Title: Transcription factor GATA-5 (GATA5), Homo sapiens

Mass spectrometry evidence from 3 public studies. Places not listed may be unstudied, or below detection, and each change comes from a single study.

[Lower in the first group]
- vvDD-IL15 vaccinia virus infection vs mock [human PANC-1 pancreatic carcinoma cells]: 1.6× (n=4)
- vvDD-IL2 vaccinia virus infection vs mock [human PANC-1 pancreatic carcinoma cells]: 1.7× (n=4)
- PRLX-93936 (500 nM, 10 h) vs DMSO [human PANC-1 pancreatic cancer cells]: 2.3× (n=3)

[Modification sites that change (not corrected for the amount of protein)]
- S52 phosphorylation (Q9BWX5): 10% serum (10 min) vs untreated [human ML-1 cells]: 3.6× higher (n=4)